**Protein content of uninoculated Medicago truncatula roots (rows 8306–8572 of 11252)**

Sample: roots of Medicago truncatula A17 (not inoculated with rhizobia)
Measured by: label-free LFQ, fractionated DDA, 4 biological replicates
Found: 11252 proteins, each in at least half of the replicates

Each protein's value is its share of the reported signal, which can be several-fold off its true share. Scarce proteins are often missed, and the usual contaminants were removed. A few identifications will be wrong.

8306. 11442963 – Uncharacterized protein; 7.7 ppm
8307. G7JTB0 – FPL domain-containing protein; 7.7 ppm
8308. A0A072VBC2 – DUF2146 family protein; 7.7 ppm
8309. 11410679 – Plant/MNJ7-17 protein, putative; 7.7 ppm, seen in 3 of 4
8310. 11425328 – ABC transporter B family protein; 7.7 ppm
8311. 11444176 – F-box SKIP1-like protein; 7.7 ppm
8312. MTR_6g464120 – Gibberellin receptor GID1, putative; 7.7 ppm
8313. 11425299 – AAA family ATPase; 7.7 ppm
8314. 11426316 – Lactosylceramide 4-alpha-galactosyltransferase-like protein; 7.7 ppm
8315. 11423680 – DNA-binding protein alba protein; 7.7 ppm, seen in 2 of 4
8316. MTR_4g088545 – Putative mitochondrial carrier domain-containing protein; 7.7 ppm
8317. G7KXR3 – Peptidylprolyl isomerase; 7.7 ppm
8318. G7KR33 – Chalcone and stilbene synthase family protein; 7.7 ppm, seen in 3 of 4
8319. 25482703 – Peptidyl-prolyl cis-trans isomerase; 7.7 ppm
8320. 25500293 – Tim17/Tim22/Tim23/Pmp24 family protein; 7.7 ppm
8321. 11421285 – Putative transcription factor WD40-like family; 7.7 ppm
8322. MTR_3g463620 – p23-like NUD (Nuclear distribution)-like protein; 7.7 ppm
8323. MTR_4g129230 – 101 kDa heat shock protein; 7.7 ppm
8324. G7JX38 – NAC transcription factor-like protein; 7.7 ppm
8325. MTR_2g072330 – Cytochrome P450 family 72 protein; 7.7 ppm
8326. 11420362 – 50S ribosomal protein L27; 7.7 ppm
8327. 25500830 – Heavy metal-associated domain protein; 7.7 ppm
8328. 11430389 – DUF761 domain protein; 7.7 ppm
8329. MTR_3g009890 – ARID/bright DNA-binding domain protein; 7.7 ppm
8330. 11416706 – Putative eukaryotic rRNA processing; 7.6 ppm
8331. G7IFM1 – LEC14B homolog; 7.6 ppm
8332. 11440290 – DnaJ heat shock family protein; 7.6 ppm
8333. G7KWH1 – Glucose-6-phosphate 1-dehydrogenase; 7.6 ppm
8334. 11420306 – Putative transferase, protein kinase RLK-Pelle-RLCK-IXb family; 7.6 ppm
8335. MTR_1g051625 – Rpp4C4; 7.6 ppm
8336. A0A072VG83 – Phospholipase; 7.6 ppm
8337. 25490386 – Sulfotransferase; 7.6 ppm
8338. 11433563 – Putative RNA recognition motif domain, nucleotide-binding alpha-beta plait domain-containing protein; 7.6 ppm
8339. 11405157 – Putative mitochondrial carrier protein; 7.6 ppm
8340. 25496749 – EF hand calcium-binding family protein; 7.6 ppm
8341. 25489455 – Putative mitochondrial carrier protein; 7.6 ppm
8342. G7KD73 – Rhodanese-related sulfurtransferase; 7.6 ppm
8343. A0A072VMK6 – Breast carcinoma amplified sequence 3 protein; 7.6 ppm
8344. 11408164 – Putative transcription factor C3H family; 7.6 ppm
8345. A0A072V5F5 – Putative Ulp1 peptidase; 7.6 ppm
8346. A0A072V194 – F-box plant protein, putative; 7.6 ppm
8347. 11424575 – Putative S-adenosyl-L-methionine-dependent methyltransferase; 7.6 ppm
8348. 25482576 – Putative nucleotide-binding alpha-beta plait domain-containing protein; 7.6 ppm
8349. A0A072UWY5 – Mitogen-activated protein kinase; 7.6 ppm
8350. 11445921 – GDSL-like lipase/acylhydrolase; 7.6 ppm
8351. 25502641 – Cytochrome P450 family 71 protein; 7.6 ppm
8352. 11422692 – Calmodulin-interacting-like protein; 7.6 ppm
8353. 11442905 – Putative sterile alpha motif/pointed domain-containing protein; 7.6 ppm
8354. A0A072UR10 – Caffeoyl-CoA 3-O-methyltransferase; 7.6 ppm, seen in 3 of 4
8355. G7JE82 – Nucleosome assembly protein; 7.6 ppm
8356. MTR_7g091550 – NBS-LRR disease resistance protein; 7.5 ppm
8357. 25493497 – FAD-dependent oxidoreductase; 7.5 ppm
8358. 11435928 – Man1-Src1p-carboxy-terminal domain protein; 7.5 ppm
8359. A0A072UFQ9 – Putative mitochondrial carrier protein; 7.5 ppm
8360. 11423879 – Putative transcription factor TCP family; 7.5 ppm
8361. 25485016 – Cleavage stimulating factor, putative; 7.5 ppm
8362. 25494274 – Putative UDP-glucuronate 4-epimerase; 7.5 ppm
8363. MTR_8g040630 – Transcription factor IIB; 7.5 ppm
8364. A0A072VCI7 – Putative transcription factor WRKY family; 7.5 ppm
8365. 11422276 – Putative anticodon-binding, Brix domain-containing protein; 7.5 ppm
8366. G7IHQ9 – DNA topoisomerase 6 subunit B; 7.5 ppm
8367. 25485412 – UNC-50 family protein; 7.5 ppm, seen in 3 of 4
8368. 11428676 – Metal ion-binding protein; 7.5 ppm
8369. MTR_7g451610 – Elongator complex-like protein; 7.5 ppm
8370. 11428205 – LRR receptor-like kinase family protein; 7.5 ppm
8371. 25493910 – Hexosyltransferase; 7.5 ppm
8372. 25485255 – Late embryogenesis abundant hydroxyproline-rich glycoprotein; 7.5 ppm
8373. 11421806 – Group IIA intron splicing facilitator CRS1; 7.5 ppm
8374. 11420196 – Kunitz type trypsin inhibitor / miraculin; 7.5 ppm
8375. 11444208 – CDPK adapter protein, putative; 7.5 ppm
8376. 11440359 – Mediator of RNA polymerase II transcription subunit 33A; 7.5 ppm
8377. 11436012 – Kinase 1B; 7.5 ppm, seen in 3 of 4
8378. A0A072TUF6 – p-loop nucleoside triphosphate hydrolase superfamily protein; 7.5 ppm
8379. G7JJX7 – BZIP transcription factor; 7.5 ppm
8380. 25484487 – Pantothenate kinase; 7.5 ppm
8381. 11442116 – Putative Zinc finger, double-stranded RNA binding protein; 7.5 ppm
8382. 11421011 – Pectinesterase; 7.5 ppm
8383. G7JZV6 – Pyruvate kinase; 7.5 ppm
8384. 11440209 – Putative transcription factor TCP family; 7.5 ppm
8385. A0A072V2X8 – Cytochrome C oxidase assembly protein COX19; 7.5 ppm, seen in 3 of 4
8386. 25497158 – Cation diffusion facilitator family transporter; 7.5 ppm
8387. A0A072VGQ3 – Putative transcription factor C2H2 family; 7.5 ppm
8388. G7L906 – Peptidyl-tRNA hydrolase family protein; 7.5 ppm
8389. A0A072VMX6 – alpha-1,2-Mannosidase; 7.5 ppm
8390. 25493791 – Beta-1,3-galactosyltransferase-like protein; 7.5 ppm
8391. 11407014 – Transmembrane protein, putative; 7.5 ppm
8392. 25501886 – Enhancer of polycomb-like protein; 7.5 ppm
8393. MTR_4g083030 – Methyltransferase; 7.4 ppm
8394. 11426425 – Alpha/beta fold hydrolase; 7.4 ppm
8395. 11424582 – Salt stress response/antifungal domain protein; 7.4 ppm
8396. 11425243 – Purple acid phosphatase; 7.4 ppm
8397. G7J357 – Alpha-galactosidase; 7.4 ppm
8398. MTR_4g082910 – Carboxy-terminal region remorin; 7.4 ppm, seen in 3 of 4
8399. 25485504 – Alpha-glucosidase; 7.4 ppm
8400. 11428421 – Putative major sperm protein (MSP); 7.4 ppm
8401. MTR_8g008970 – UDP-glucosyltransferase family protein; 7.4 ppm
8402. 25491850 – Pectinesterase; 7.4 ppm
8403. 25488832 – Putative xylogalacturonan beta-1,3-xylosyltransferase; 7.4 ppm
8404. MTR_0006s0140 – LRR and NB-ARC domain disease resistance protein; 7.4 ppm
8405. A0A072VX18 – R3H-associated amino-terminal domain protein; 7.4 ppm
8406. 25487167 – 2OG-Fe(II) oxygenase family oxidoreductase; 7.4 ppm
8407. A0A072U7V9 – NSP-interacting kinase-like protein; 7.4 ppm
8408. A0A072V4Y6 – Plasma-membrane choline transporter family protein; 7.4 ppm
8409. A0A072USP0 – Receptor-like serine/threonine-protein kinase; 7.4 ppm
8410. 25491967 – Putative histone-lysine N-methyltransferase chromatin regulator PHD family; 7.4 ppm
8411. 11433228 – Putative aminoacyltransferase, E1 ubiquitin-activating enzyme; 7.4 ppm
8412. G7J1A2 – Putative transcription factor interactor and regulator FHA-SMAD family; 7.4 ppm
8413. MTR_1g492590 – Myotubularin-like phosphatase II-like protein; 7.4 ppm
8414. 11438288 – LRR receptor-like kinase family protein; 7.4 ppm
8415. MTR_8g013600 – Receptor-like serine/threonine-protein kinase; 7.4 ppm
8416. 25481003 – Cell division cycle-like protein; 7.4 ppm
8417. 11445345 – Vesicle transport protein; 7.4 ppm
8418. 25499772 – Fiber protein Fb11; 7.4 ppm
8419. 25483514 – Helicase; 7.4 ppm
8420. 25483784 – CASP-like protein; 7.4 ppm
8421. A0A072TSS7 – Phototropic-responsive NPH3 family protein; 7.4 ppm
8422. MTR_4g124090 – Chromatin-remodeling complex ATPase chain; 7.4 ppm
8423. A0A072VLH1 – Putative rmlC-like jelly roll protein; 7.4 ppm
8424. G7K184 – Cancer-related nucleoside-triphosphatase-like protein; 7.4 ppm
8425. 25481926 – Hexosyltransferase; 7.4 ppm
8426. A0A072UKL8 – Zinc finger C-x8-C-x5-C-x3-H type family protein, putative; 7.4 ppm
8427. MTR_1g111180 – Serine/Threonine kinase domain protein; 7.3 ppm
8428. 11419063 – WNK kinase; 7.3 ppm
8429. 11442449 – Ammonium transporter; 7.3 ppm
8430. MTR_1g029790 – Armadillo/beta-catenin-like repeat protein; 7.3 ppm
8431. 11438294 – Four ACT domain ACT domain protein which protein; 7.3 ppm
8432. 11444321 – Putative K domain-containing protein; 7.3 ppm
8433. 11415904 – NB-ARC domain disease resistance protein; 7.3 ppm
8434. 11409435 – Plant intracellular ras-group-related LRR protein; 7.3 ppm
8435. MTR_4g011110 – Transmembrane protein, putative; 7.3 ppm
8436. 11422719 – Heat shock protein DnaJ with TPR protein; 7.3 ppm
8437. 25488534 – LRR and NB-ARC domain disease resistance protein; 7.3 ppm
8438. 25496870 – DNA (Cytosine-5)-methyltransferase CMT3-like protein; 7.3 ppm
8439. 25485529 – Plasma-membrane choline transporter family protein; 7.3 ppm
8440. 25492966 – Ribulose-1,5 bisphosphate carboxylase/oxygenase large subunit N-methyltransferase; 7.3 ppm
8441. 11421849 – Uncharacterized protein; 7.3 ppm
8442. 11441540 – Cytochrome P450 family 71 protein; 7.3 ppm
8443. A0A072ULD8 – Pathogenesis-related thaumatin family protein; 7.3 ppm
8444. 11414785 – LMBR1 integral membrane-like protein; 7.3 ppm
8445. 11407739 – Putative K domain-containing protein; 7.3 ppm
8446. 11415391 – Receptor-like serine/threonine-protein kinase; 7.3 ppm
8447. G7KZX1 – O-acyltransferase WSD1-like protein; 7.3 ppm
8448. 25492808 – Plant-specific eukaryotic initiation factor 4B; 7.3 ppm
8449. 11406304 – Putative transcription factor C3H family; 7.3 ppm
8450. 11436803 – DNA-directed RNA polymerase subunit; 7.3 ppm
8451. 11416225 – MKI67 interacting nucleolar phosphoprotein; 7.3 ppm
8452. 11414813 – Chromatin remodeling complex subunit; 7.3 ppm
8453. 25502223 – Putative ribosomal protein S6; 7.3 ppm, seen in 3 of 4
8454. 11414779 – GLE1-like protein; 7.3 ppm
8455. 11429689 – FRIGIDA-like protein; 7.3 ppm
8456. 25484640 – Putative transcription factor bHLH family; 7.3 ppm
8457. MTR_3g106630 – Uncharacterized protein; 7.3 ppm
8458. 25483783 – CASP-like protein; 7.2 ppm, seen in 3 of 4
8459. A2Q336 – Peptidase S1 and S6, chymotrypsin/Hap; 7.2 ppm
8460. 11429129 – Putative transcription factor TGA like domain-containing protein; 7.2 ppm
8461. A0A072TZF3 – Peptide deformylase; 7.2 ppm
8462. 11439120 – Pigment defective 320 protein; 7.2 ppm
8463. G7IML5 – Fatty acid 2-hydroxylase-like protein; 7.2 ppm
8464. 25484883 – Cytochrome P450 family protein; 7.2 ppm
8465. 11443820 – Ubiquitin-conjugating enzyme E2; 7.2 ppm
8466. 25485018 – NAC transcription factor-like protein; 7.2 ppm
8467. A0A072TND5 – Transmembrane protein, putative; 7.2 ppm, seen in 2 of 4
8468. 25491651 – Cytochrome P450 family 71 protein; 7.2 ppm
8469. A0A072VUN2 – Putative pigment permease, P-loop containing nucleoside triphosphate hydrolase; 7.2 ppm
8470. 25501435 – Putative ribosomal protein S5 domain 2-type; 7.2 ppm
8471. MTR_5g082220 – Auxin influx transporter; 7.2 ppm, seen in 3 of 4
8472. 25492218 – Serine/Threonine-kinase Nek4; 7.2 ppm
8473. 11417431 – NDX1 homeobox protein; 7.2 ppm
8474. 11429369 – Plastid division regulator MinE; 7.2 ppm
8475. 25498509 – Laccase; 7.2 ppm
8476. A0A072U5K3 – Circadian clock coupling factor ZGT; 7.2 ppm
8477. MTR_2g084410 – Putative Jas TPL-binding domain-containing protein; 7.2 ppm
8478. 11431324 – Plant/F20D21-34 protein; 7.2 ppm
8479. 11438607 – Casein kinase I-like protein; 7.2 ppm
8480. 25494210 – XH/XS domain protein; 7.2 ppm
8481. 11417024 – Flavin-binding kelch repeat F-box protein, putative; 7.2 ppm
8482. 11434954 – Formin-like protein; 7.2 ppm
8483. 25485186 – Lipid transfer protein; 7.2 ppm
8484. 25479870 – Plant invertase/pectin methylesterase inhibitor; 7.2 ppm
8485. 11436357 – Putative phosphatidylethanolamine-binding protein; 7.2 ppm
8486. 11413849 – Magnesium transporter CorA family protein; 7.2 ppm
8487. 25489469 – Putative ribosomal protein L31; 7.2 ppm
8488. A0A072VPV4 – Homeobox KN domain protein; 7.2 ppm
8489. 11429987 – Putative Rab3 GTPase-activating protein catalytic subunit; 7.2 ppm
8490. 25488665 – C2H2 type zf-met: zinc-finger protein; 7.2 ppm
8491. G7J8J7 – Plant phospholipase-like protein; 7.2 ppm
8492. 11408542 – DUF3511 domain protein; 7.2 ppm
8493. 25500637 – Methyltransferase, putative; 7.2 ppm, seen in 3 of 4
8494. G7IYL7 – Intermediate peptidase; 7.2 ppm
8495. 11405546 – Peptide/nitrate transporter; 7.2 ppm
8496. 11420873 – Sas10/Utp3/C1D family protein; 7.2 ppm
8497. 11414117 – Caffeic acid O-methyltransferase; 7.1 ppm, seen in 3 of 4
8498. G7KZI4 – PfkB family carbohydrate kinase; 7.1 ppm
8499. 11427347 – Cryptochrome, DASH family protein; 7.1 ppm
8500. 11426999 – D27 family protein, putative; 7.1 ppm
8501. A0A072TWS1 – Transmembrane protein, putative; 7.1 ppm
8502. 11416797 – GRAS family transcription factor; 7.1 ppm
8503. 11436186 – Transmembrane protein, putative; 7.1 ppm
8504. 25499383 – NLI interacting factor-like phosphatase; 7.1 ppm
8505. 11411258 – Mediator of RNA polymerase II transcription subunit 10; 7.1 ppm
8506. 11415643 – Ubiquinone biosynthesis protein coq-8, putative; 7.1 ppm
8507. 11433542 – Putative peptidyl-tRNA hydrolase, PTH2, peptidyl-tRNA hydrolase II domain-containing protein; 7.1 ppm
8508. 11418689 – Fucosyltransferase; 7.1 ppm
8509. 11423819 – Putative tetraspanin/Peripherin; 7.1 ppm
8510. G7KH91 – E3 ubiquitin-protein ligase COP1; 7.1 ppm
8511. 25493705 – PPR containing plant protein; 7.1 ppm
8512. A0A072V205 – Double-stranded RNA-binding motif protein; 7.1 ppm
8513. MTR_8g092630 – Cinnamyl alcohol dehydrogenase-like protein; 7.1 ppm
8514. 11434564 – Histone deacetylase HDT2, putative; 7.1 ppm
8515. A0A072UPL6 – Actin cross-linking protein; 7.1 ppm
8516. 25488284 – LRR receptor-like kinase family protein; 7.1 ppm
8517. G7J8B6 – Putative nucleotide-binding alpha-beta plait domain-containing protein; 7.1 ppm
8518. 11426550 – Protein yippee-like; 7.1 ppm
8519. rps19 – 30S ribosomal protein S19; 7.1 ppm
8520. 11424173 – ATP-binding protein; 7.1 ppm
8521. 11443154 – RNA-directed DNA methylation protein; 7.1 ppm, seen in 3 of 4
8522. 25493112 – MACPF domain NSL1-like protein; 7.1 ppm
8523. 11421980 – Lectin receptor kinase; 7.1 ppm
8524. A0A072UA52 – Helicase/SANT-associated, DNA-binding protein, putative; 7.1 ppm
8525. 11420814 – Phloem protein 2-B11; 7 ppm
8526. 11406575 – Pathogenesis-related thaumatin family protein; 7 ppm
8527. A0A072UT04 – Putative transcription factor C2H2 family; 7 ppm
8528. MTR_3g110375 – Poly(A) polymerase-like protein; 7 ppm
8529. 25489067 – LRR and NB-ARC domain disease resistance protein; 7 ppm
8530. A0A072UCV2 – Endoribonuclease/kinase IRE1-like protein; 7 ppm
8531. 11413828 – Receptor Serine/Threonine kinase; 7 ppm
8532. 25483283 – Methyltransferase; 7 ppm
8533. 25484254 – Putative Rho termination factor; 7 ppm
8534. MTR_8g009630 – ABC transporter C family protein, putative; 7 ppm
8535. 11412492 – LEC14B homolog; 7 ppm
8536. A0A072VZF2 – Uncharacterized protein; 7 ppm
8537. 11410978 – LRR receptor-like kinase; 7 ppm
8538. G7J6K5 – Glucan endo-1,3-beta-glucosidase-like protein; 7 ppm
8539. A0A072V3T4 – PLAC8 family protein; 7 ppm
8540. 11414020 – Chromatin modification-related protein Eaf7; 7 ppm, seen in 3 of 4
8541. A0A072TQS2 – Rab3 GTPase-activating protein non-catalytic subunit; 7 ppm
8542. A0A072V3D4 – Myb-like domain-containing protein; 7 ppm
8543. G7JD34 – Serine esterase family protein; 7 ppm
8544. G7IU31 – MAP kinase kinase kinase-like protein; 7 ppm
8545. 11408786 – Putative ribosome biogenesis protein Nop16; 7 ppm
8546. 11436472 – Auxin efflux carrier family protein; 7 ppm
8547. A0A072VB91 – Hexosyltransferase; 7 ppm
8548. 25488055 – Mono/di-acylglycerol lipase, amino-terminal; 7 ppm
8549. G7J8V8 – Transcriptional adapter; 7 ppm
8550. A0A072V9X4 – Putative tetratricopeptide-like helical domain, thioredoxin-like protein; 7 ppm
8551. A0A072V1M1 – Alpha/beta fold hydrolase; 7 ppm
8552. 11441234 – Beta-1,4-N-acetylglucosaminyltransferase-like protein; 7 ppm
8553. 11432333 – RNA-binding KH domain protein; 7 ppm
8554. 25502076 – DNA repair helicase XPB1; 7 ppm
8555. NR2 – Nitrate reductase; 7 ppm
8556. 11440441 – Putative Rhodanese-like domain-containing protein; 7 ppm
8557. NIP3 – Major intrinsic protein (MIP) family transporter; 7 ppm, seen in 3 of 4
8558. 11439049 – AT-hook motif nuclear-localized protein; 7 ppm
8559. A0A072UUX1 – Aldo/keto reductase family oxidoreductase; 7 ppm
8560. A0A072V495 – Sulfite exporter TauE/SafE family protein, putative; 7 ppm, seen in 3 of 4
8561. 11441984 – 23S rRNA (Uracil-5)-methyltransferase RumA; 6.9 ppm
8562. 25500058 – Putative transcription factor C2H2 family; 6.9 ppm
8563. 11410018 – Light-dependent short hypocotyls protein; 6.9 ppm, seen in 3 of 4
8564. 11423600 – Putative amino acid transporter, transmembrane domain-containing protein; 6.9 ppm
8565. G7K663 – Autophagy-related protein; 6.9 ppm
8566. 11426934 – ATP binding, related; 6.9 ppm, seen in 3 of 4
8567. 11438801 – Uncharacterized protein; 6.9 ppm
8568. 25485197 – CDPK adapter protein, putative; 6.9 ppm
8569. 11431407 – NOL1/NOP2/sun family RNA methylase, putative; 6.9 ppm
8570. G7KPK8 – Superoxide dismutase; 6.9 ppm
8571. MTR_4g068880 – Plastid division protein PDV2, putative; 6.9 ppm
8572. MTR_0024s0060 – COX assembly mitochondrial protein; 6.9 ppm